## Zinc-regulated transporter 2 (ZRT2) in Saccharomyces cerevisiae

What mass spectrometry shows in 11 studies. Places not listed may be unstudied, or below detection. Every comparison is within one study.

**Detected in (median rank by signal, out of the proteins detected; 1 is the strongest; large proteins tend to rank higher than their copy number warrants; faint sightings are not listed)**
- cultured cells  #2400 of 3800 (5 studies, 1700 to 3900)

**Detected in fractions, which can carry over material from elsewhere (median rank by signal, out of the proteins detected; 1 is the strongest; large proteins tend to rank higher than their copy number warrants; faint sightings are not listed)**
- cultured cells, ER membranes, Rtn1 immunoisolation  #660 of 2300 (1 study)
- cultured cells, carbonate-washed membranes  #860 of 2900 (1 study)

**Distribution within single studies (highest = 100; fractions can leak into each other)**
- fractions of cultured cells: ER membranes, Rtn1 immunoisolation 100, carbonate-washed membranes 79, crude membranes 33, whole 16

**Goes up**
- Saccharomyces cerevisiae cells; 2 h recovery vs YPE growth, wild type: 2.3× (n=3)

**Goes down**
- wild-type Saccharomyces cerevisiae cells grown in SCD medium; rpn4 deletion vs wild type, both untreated: 3.3× (n=4)
- whole-cell extracts of Saccharomyces cerevisiae cells sorted by replicative age; replicatively aged vs young cells, both in normal 2% dextrose: 130× (n=3)
- Saccharomyces cerevisiae cells grown in synthetic complete glucose medium; ups1Δ vs wild type: 2.9× (n=4)

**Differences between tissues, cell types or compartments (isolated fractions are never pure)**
- Saccharomyces cerevisiae cells expressing Elo3 bait grown in SCD complete medium; Elo3-isolated ER membranes vs whole cell lysate: 20× higher (n=3)
- Saccharomyces cerevisiae cells expressing Rtn1 bait grown in SCD complete medium; Rtn1-isolated ER membranes vs whole cell lysate: 22× higher (n=3)

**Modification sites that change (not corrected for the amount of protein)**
- S158 phosphorylation (Q12436): Saccharomyces cerevisiae wild-type cells grown in synthetic dextrose complete medium; nitrogen starvation vs exponential growth, wild type: 2.3× higher (n=6)
- S170 phosphorylation (Q12436): Saccharomyces cerevisiae cells grown in SD medium; heat shock vs exponential growth, both untreated: 3.2× higher (n=3)
- S170 phosphorylation (Q12436): Saccharomyces cerevisiae wild-type cells grown in synthetic dextrose complete medium; nitrogen starvation vs exponential growth, wild type: 1.9× lower (n=6)
- S170 phosphorylation (Q12436): Saccharomyces cerevisiae BY4741 cells; starvation vs exponential growth: 13× lower (n=2)
- S221 phosphorylation (Q12436): Saccharomyces cerevisiae cells grown in synthetic dextrose complete medium; rapamycin for 1 h vs untreated, in npr1 deletion cells: 2.3× lower (n=3)
- T188 phosphorylation (Q12436): Saccharomyces cerevisiae BY4741 cells; starvation vs exponential growth: quantified only in Exponential (n=2)
- T219 phosphorylation (Q12436): Saccharomyces cerevisiae cells grown in synthetic dextrose complete medium; rapamycin for 1 h vs untreated, in npr1 deletion cells: 2.8× lower (n=3)
- T224 phosphorylation (Q12436): Saccharomyces cerevisiae cells grown in synthetic dextrose complete medium; rapamycin for 1 h vs untreated, in npr1 deletion cells: 1.9× lower (n=3)
- T224 phosphorylation (Q12436): Saccharomyces cerevisiae wild-type cells grown in synthetic dextrose complete medium; nitrogen starvation vs exponential growth, wild type: 3.3× lower (n=6)